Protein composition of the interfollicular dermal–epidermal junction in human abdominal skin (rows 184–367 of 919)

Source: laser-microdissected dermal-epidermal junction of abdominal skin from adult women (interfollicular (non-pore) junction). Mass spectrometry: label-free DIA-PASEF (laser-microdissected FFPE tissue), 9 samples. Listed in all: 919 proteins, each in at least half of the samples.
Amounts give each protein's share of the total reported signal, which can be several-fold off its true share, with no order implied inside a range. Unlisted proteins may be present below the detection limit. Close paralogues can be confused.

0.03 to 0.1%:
* ACADVL, Very long-chain specific acyl-CoA dehydrogenase, mitochondrial [P49748]
* ACTN1, Alpha-actinin-1 [P12814]
* ACTN4, Alpha-actinin-4 [O43707]
* AHNAK, Neuroblast differentiation-associated protein AHNAK [Q09666]
* AHNAK2, Protein AHNAK2 [Q8IVF2]
* ALDH3A2, Aldehyde dehydrogenase family 3 member A2 [P51648]
* AMBP, Protein AMBP [P02760]
* ANXA11, Annexin A11 [P50995]
* ANXA6, Annexin A6 [P08133]
* ANXA7, Annexin A7 [P20073]
* ARG1, Arginase-1 [P05089]
* ARPC3, Actin-related protein 2/3 complex subunit 3 [O15145]
* ASS1, Argininosuccinate synthase [P00966]
* ATP5PO, ATP synthase peripheral stalk subunit OSCP, mitochondrial [P48047]
* ATP6V1A, V-type proton ATPase catalytic subunit A [P38606]
* ATP6V1B2, V-type proton ATPase subunit B, brain isoform [P21281]
* AZGP1, Zinc-alpha-2-glycoprotein [P25311]
* BLVRB, Flavin reductase (NADPH) [P30043]
* C9, Complement component C9 [P02748]
* CALML3, Calmodulin-like protein 3 [P27482]
* CALML5, Calmodulin-like protein 5 [Q9NZT1]
* CAT, Catalase [P04040]
* CCT5, T-complex protein 1 subunit epsilon [P48643]
* CCT6A, T-complex protein 1 subunit zeta [P40227]
* CCT8, T-complex protein 1 subunit theta [P50990]
* CDH1, Cadherin-1 [P12830]
* CDH13, Cadherin-13 [P55290]
* CDSN, Corneodesmosin [Q15517]
* CKB, Creatine kinase B-type [P12277]
* CKMT1A, Creatine kinase U-type, mitochondrial [P12532]
* CLIC1, Chloride intracellular channel protein 1 [O00299]
* CLTC, Clathrin heavy chain 1 [Q00610]
* COL14A1, Collagen alpha-1(XIV) chain [Q05707]
* COL3A1, Collagen alpha-1(III) chain [P02461]
* COL4A2, Collagen alpha-2(IV) chain [P08572]
* COL6A6, Collagen alpha-6(VI) chain [A6NMZ7]
* COPB2, Coatomer subunit beta' [P35606]
* CPNE3, Copine-3 [O75131]
* CTSD, Cathepsin D [P07339]
* DARS1, Aspartate--tRNA ligase, cytoplasmic [P14868]
* DHX9, ATP-dependent RNA helicase A [Q08211]
* DLST, Dihydrolipoyllysine-residue succinyltransferase component of 2-oxoglutarate dehydrogenase complex, mitochondrial [P36957]
* DSC3, Desmocollin-3 [Q14574]
* DSTN, Destrin [P60981]
* DYNC1H1, Cytoplasmic dynein 1 heavy chain 1 [Q14204]
* EIF2S1, Eukaryotic translation initiation factor 2 subunit 1 [P05198]
* EIF3A, Eukaryotic translation initiation factor 3 subunit A [Q14152]
* EIF3E, Eukaryotic translation initiation factor 3 subunit E [P60228]
* EIF4A3, Eukaryotic initiation factor 4A-III [P38919]
* EIF5A/EIF5AL1, Eukaryotic translation initiation factor 5A-1 [P63241]
* ELAVL1, ELAV-like protein 1 [Q15717]
* EMILIN1, EMILIN-1 [Q9Y6C2]
* ENO2, Gamma-enolase [P09104]
* EPPK1, Epiplakin [P58107]
* FABP5, Fatty acid-binding protein 5 [Q01469]
* FBLN2, Fibulin-2 [P98095]
* FBLN5, Fibulin-5 [Q9UBX5]
* FLG, Filaggrin [P20930]
* FLNB, Filamin-B [O75369]
* GANAB, Neutral alpha-glucosidase AB [Q14697]
* GDI2, Rab GDP dissociation inhibitor beta [P50395]
* GLUD1, Glutamate dehydrogenase 1, mitochondrial [P00367]
* GNB1/GNB2/GNB4, Guanine nucleotide-binding protein G(I)/G(S)/G(T) subunit beta-1 [P62873]
* GOLGA3, Golgin subfamily A member 3 [Q08378]
* GPI, Glucose-6-phosphate isomerase [P06744]
* GSS, Glutathione synthetase [P48637]
* GSTP1, Glutathione S-transferase P [P09211]
* H3-7/H3C1/H3-3A/…, Histone H3-7 [Q5TEC6]
* HK1, Hexokinase-1 [P19367]
* HLA-A, HLA class I histocompatibility antigen, A alpha chain [P04439]
* HNRNPA1/HNRNPA1L2, Heterogeneous nuclear ribonucleoprotein A1 [P09651]
* HNRNPA2B1, Heterogeneous nuclear ribonucleoproteins A2/B1 [P22626]
* HNRNPA3, Heterogeneous nuclear ribonucleoprotein A3 [P51991]
* HNRNPM, Heterogeneous nuclear ribonucleoprotein M [P52272]
* HNRNPU, Heterogeneous nuclear ribonucleoprotein U [Q00839]
* HSPA8, Heat shock cognate 71 kDa protein [P11142]
* HSPD1, 60 kDa heat shock protein, mitochondrial [P10809]
* IARS1, Isoleucine--tRNA ligase, cytoplasmic [P41252]
* IMMT, MICOS complex subunit MIC60 [Q16891]
* IPO7, Importin-7 [O95373]
* IQGAP1, Ras GTPase-activating-like protein IQGAP1 [P46940]
* ITGA3, Integrin alpha-3 [P26006]
* ITGB1, Integrin beta-1 [P05556]
* KRT15, Keratin, type I cytoskeletal 15 [P19012]
* KRT80, Keratin, type II cytoskeletal 80 [Q6KB66]
* LAMA5, Laminin subunit alpha-5 [O15230]
* LAMP1, Lysosome-associated membrane glycoprotein 1 [P11279]
* LARS1, Leucine--tRNA ligase, cytoplasmic [Q9P2J5]
* LGALS3, Galectin-3 [P17931]
* LMNB2, Lamin-B2 [Q03252]
* LRRC47, Leucine-rich repeat-containing protein 47 [Q8N1G4]
* LTF, Lactotransferrin [P02788]
* MAP4, Microtubule-associated protein 4 [P27816]
* MARCKS, Myristoylated alanine-rich C-kinase substrate [P29966]
* MDH1, Malate dehydrogenase, cytoplasmic [P40925]
* MT-CO2, Cytochrome c oxidase subunit 2 [P00403]
* MVP, Major vault protein [Q14764]
* NACA, Nascent polypeptide-associated complex subunit alpha, muscle-specific form [E9PAV3]
* NCCRP1, F-box only protein 50 [Q6ZVX7]
* NCL, Nucleolin [P19338]
* NSFL1C, NSFL1 cofactor p47 [Q9UNZ2]
* OGDH/OGDHL, 2-oxoglutarate dehydrogenase complex component E1 [Q02218]
* OLFML1, Olfactomedin-like protein 1 [Q6UWY5]
* P4HB, Protein disulfide-isomerase [P07237]
* PARK7, Parkinson disease protein 7 [Q99497]
* PCBP1, Poly(rC)-binding protein 1 [Q15365]
* PCBP2, Poly(rC)-binding protein 2 [Q15366]
* PDCD6IP, Programmed cell death 6-interacting protein [Q8WUM4]
* PDIA3, Protein disulfide-isomerase A3 [P30101]
* PDIA4, Protein disulfide-isomerase A4 [P13667]
* PDIA6, Protein disulfide-isomerase A6 [Q15084]
* PGM1, Phosphoglucomutase-1 [P36871]
* PHGDH, D-3-phosphoglycerate dehydrogenase [O43175]
* PIP, Prolactin-inducible protein [P12273]
* PKP3, Plakophilin-3 [Q9Y446]
* PLXNB1, Plexin-B1 [O43157]
* PPIB, Peptidyl-prolyl cis-trans isomerase B [P23284]
* PPP2R1A, Serine/threonine-protein phosphatase 2A 65 kDa regulatory subunit A alpha isoform [P30153]
* PRDX3, Thioredoxin-dependent peroxide reductase, mitochondrial [P30048]
* PRG2, Bone marrow proteoglycan [P13727]
* PSMA1, Proteasome subunit alpha type-1 [P25786]
* PSMB1, Proteasome subunit beta type-1 [P20618]
* PSMB5, Proteasome subunit beta type-5 [P28074]
* PSMB6, Proteasome subunit beta type-6 [P28072]
* PTGFRN, Prostaglandin F2 receptor negative regulator [Q9P2B2]
* PYCARD, Apoptosis-associated speck-like protein containing a CARD [Q9ULZ3]
* RAB7A, Ras-related protein Rab-7a [P51149]
* RAD23B, UV excision repair protein RAD23 homolog B [P54727]
* RNASE3, Eosinophil cationic protein [P12724]
* RNH1, Ribonuclease inhibitor [P13489]
* RPL23, Large ribosomal subunit protein uL14 [P62829]
* RPL26/RPL26L1, Large ribosomal subunit protein uL24 [P61254]
* RPL28, Large ribosomal subunit protein eL28 [P46779]
* RPL3, Large ribosomal subunit protein uL3 [P39023]
* RPL30, Large ribosomal subunit protein eL30 [P62888]
* RPL35A, Large ribosomal subunit protein eL33 [P18077]
* RPL38, Large ribosomal subunit protein eL38 [P63173]
* RPL9, Large ribosomal subunit protein uL6 [P32969]
* RPS13, Small ribosomal subunit protein uS15 [P62277]
* RPS14, Small ribosomal subunit protein uS11 [P62263]
* RPS15A, Small ribosomal subunit protein uS8 [P62244]
* RPS16, Small ribosomal subunit protein uS9 [P62249]
* RPS23, Small ribosomal subunit protein uS12 [P62266]
* RPS25, Small ribosomal subunit protein eS25 [P62851]
* RPS3A, Small ribosomal subunit protein eS1 [P61247]
* S100A11, Protein S100-A11 [P31949]
* S100A14, Protein S100-A14 [Q9HCY8]
* SCARB2, Lysosome membrane protein 2 [Q14108]
* SERPINB1, Leukocyte elastase inhibitor [P30740]
* SERPINB3/SERPINB4, Serpin B3 [P29508]
* SET/SETSIP, Protein SET [Q01105]
* SGSH, N-sulphoglucosamine sulphohydrolase [P51688]
* SH3BGRL, Adapter SH3BGRL [O75368]
* SH3BGRL3, SH3 domain-binding glutamic acid-rich-like protein 3 [Q9H299]
* SND1, Staphylococcal nuclease domain-containing protein 1 [Q7KZF4]
* SOD2, Superoxide dismutase [Mn], mitochondrial [P04179]
* SPTAN1, Spectrin alpha chain, non-erythrocytic 1 [Q13813]
* SPTBN1, Spectrin beta chain, non-erythrocytic 1 [Q01082]
* STIP1, Stress-induced-phosphoprotein 1 [P31948]
* TAGLN2, Transgelin-2 [P37802]
* TCP1, T-complex protein 1 subunit alpha [P17987]
* TGM1, Protein-glutamine gamma-glutamyltransferase K [P22735]
* TGM3, Protein-glutamine gamma-glutamyltransferase E [Q08188]
* TLN1, Talin-1 [Q9Y490]
* TTLL12, Tubulin--tyrosine ligase-like protein 12 [Q14166]
* TUBA4A/TUBA1B/TUBA1A/…, Tubulin alpha-4A chain [P68366]
* TUBB6, Tubulin beta-6 chain [Q9BUF5]
* TUFM, Elongation factor Tu, mitochondrial [P49411]
* TYMP, Thymidine phosphorylase [P19971]
* UBA1, Ubiquitin-like modifier-activating enzyme 1 [P22314]
* UBE2N/UBE2NL, Ubiquitin-conjugating enzyme E2 N [P61088]
* UBE2V1/UBE2V2, Ubiquitin-conjugating enzyme E2 variant 1 [Q13404]
* UQCRC1, Cytochrome b-c1 complex subunit 1, mitochondrial [P31930]
* VDAC2, Non-selective voltage-gated ion channel VDAC2 [P45880]
* VTN, Vitronectin [P04004]
* YBX3/YBX1/YBX2, Y-box-binding protein 3 [P16989]
* YWHAH, 14-3-3 protein eta [Q04917]

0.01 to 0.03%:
* DDX5, Probable ATP-dependent RNA helicase DDX5 [P17844]
* EIF4A1/EIF4A2, Eukaryotic initiation factor 4A-I [P60842]
* MDH2, Malate dehydrogenase, mitochondrial [P40926]
* PRDX2, Peroxiredoxin-2 [P32119]
* RPL10A, Large ribosomal subunit protein uL1 [P62906]
* RPL5, Large ribosomal subunit protein uL18 [P46777]
* SERPINB5, Serpin B5 [P36952]